# Mus musculus Khdrbs2 – KH domain-containing, RNA-binding, signal transduction-associated protein 2

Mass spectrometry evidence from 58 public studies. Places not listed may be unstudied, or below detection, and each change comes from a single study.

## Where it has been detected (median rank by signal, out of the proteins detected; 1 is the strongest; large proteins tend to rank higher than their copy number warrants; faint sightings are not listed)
- primary neurons  no. 930 of 9200 (1 study)
- forebrain excitatory neurons  no. 960 of 4700 (1 study)
- dentate gyrus granule cell layer  no. 920 of 3700 (1 study)
- colon (Mus musculus with Citrobacter rodentium)  no. 1500 of 4700 (1 study)
- cortical GFP-negative cells  no. 1700 of 4700 (1 study)
- cerebral microvessels  no. 1400 of 2300 (1 study)
- inhibitory forebrain neurons  no. 1900 of 3800 (1 study)
- cerebellum  no. 2700 of 6600 (5 studies, 1800 to 4600)
- cortical neurons  no. 2600 of 6000 (5 studies, 2100 to 3200)
- retina  no. 2800 of 6100 (3 studies, 2700 to 4000)
- hypothalamus  no. 3100 of 6700 (4 studies, 2500 to 4000)
- hippocampus  no. 3000 of 6000 (8 studies, middle half 2700 to 3500)
- brain  no. 3900 of 7500 (11 studies, middle half 3000 to 4300)
- cerebral cortex  no. 3800 of 7000 (5 studies, 2700 to 5600)
- striatum  no. 4000 of 7800 (3 studies, 1600 to 4900)
- neocortex  no. 3400 of 5100 (1 study)
- thalamus  no. 4900 of 8800 (1 study)
- spinal cord  no. 4700 of 6900 (1 study)
- dorsal root ganglion  no. 5800 of 8800 (2 studies, 4800 to 6700)
- liver  no. 6700 of 11000 (1 study)
- kidney  no. 7000 of 11000 (1 study)

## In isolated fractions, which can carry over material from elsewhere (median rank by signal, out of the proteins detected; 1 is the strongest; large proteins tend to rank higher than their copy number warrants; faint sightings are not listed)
- forebrain excitatory neurons, nucleus  no. 250 of 2100 (1 study)
- brain, pericentric heterochromatin  no. 390 of 2800 (1 study)
- brain, nucleus  no. 460 of 3100 (1 study)

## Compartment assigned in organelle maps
- nucleus, including nuclear pore complex  cortical neurons
- nuclear pore complex/nuclear  primary neurons

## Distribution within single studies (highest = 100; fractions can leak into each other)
- brain 100, liver 39, kidney 33
- fractions of neural stem cells: nucleus 100, whole 14

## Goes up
- E15.5 vs E14 — neocortex lysate of CD-1 mice — 2.4-fold (n=3)

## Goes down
- 4 weeks vs 1 week of age — brain of C57BL/6J mice — 2-fold (n=9)
- cyclopiazonic acid (36 h) vs untreated — cranial motor neurons induced from mouse embryonic stem cells — 1.8-fold (n=2)

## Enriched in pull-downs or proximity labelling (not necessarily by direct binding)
- UV cross-linked vs non-cross-linked, wild type — RNA-bound peptides from brain cells of 12-week-old wild-type and R6/2 Huntington's disease model mice — quantified only in WT UV (n=5)
- UV cross-linked vs non-cross-linked, R6/2 model — RNA-bound peptides from brain cells of 12-week-old wild-type and R6/2 Huntington's disease model mice — quantified only in HD UV (n=5)

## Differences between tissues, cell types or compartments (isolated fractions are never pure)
- GFP-positive interneurons vs GFP-negative cells, both from sham mice — Mus musculus — 3-fold higher (n=6)
- GFP-positive interneurons vs GFP-negative cells, both sham — Mus musculus — 1.6-fold higher (n=6)
- dentate gyrus granule cells vs CA pyramidal cells — Mus musculus — 24-fold higher (n=2)
- kidney vs brain — Mus musculus — 3-fold lower (n=2)
- liver vs brain — Mus musculus — 2.6-fold lower (n=2)
- nucleus vs whole cell input — mouse neural stem cells — 5.4-fold higher (n=4)

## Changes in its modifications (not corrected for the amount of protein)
- S100 phosphorylation (Q9WU01): TrkC D240A;D242A knock-in vs wild type — cortex of 4-6 week-old mice — 1.5-fold higher (n=4)